## Bos taurus Heat shock protein beta-8 (HSPB8)

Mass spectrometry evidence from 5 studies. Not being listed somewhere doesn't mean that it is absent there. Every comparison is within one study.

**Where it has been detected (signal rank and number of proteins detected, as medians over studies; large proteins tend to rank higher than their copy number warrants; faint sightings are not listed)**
- skeletal muscle; #290 of 940 (1 study)
- longissimus thoracis muscle; #400 of 600 (1 study)
- arcuate nucleus; #2500 of 4300 (1 study)

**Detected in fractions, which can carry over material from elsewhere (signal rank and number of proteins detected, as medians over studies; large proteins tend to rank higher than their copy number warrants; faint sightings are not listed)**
- oviduct, decellularized extracellular matrix; #230 of 2500 (1 study)
- ovarian medulla, decellularized extracellular matrix; #500 of 2200 (1 study)

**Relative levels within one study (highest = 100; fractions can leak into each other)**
- oviduct decellularized extracellular matrix 100, ovarian medulla decellularized extracellular matrix 36, ovarian cortex decellularized extracellular matrix 22, endometrium decellularized extracellular matrix 19

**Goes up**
- conventional differentiation medium vs undifferentiated myoblasts in myoblast medium — primary bovine myoblast lines derived from skeletal muscle and expanded in culture — 2.6-fold (n=2)

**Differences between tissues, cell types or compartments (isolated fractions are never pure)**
- endometrium vs oviduct — Bos taurus decellularized extracellular matrix — 5-fold lower (n=10)